**Magee1 – Melanoma-associated antigen E1, Rattus norvegicus [A1A5P9]**

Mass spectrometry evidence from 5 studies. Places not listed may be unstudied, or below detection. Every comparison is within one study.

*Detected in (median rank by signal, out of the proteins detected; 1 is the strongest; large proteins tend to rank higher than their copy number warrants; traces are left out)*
hippocampus | no. 3900 of 8500 (2 studies, 3400 to 4400)
frontal cortex | no. 3000 of 4800 (1 study)
brain | no. 3400 of 5700 (2 studies, 1900 to 4900)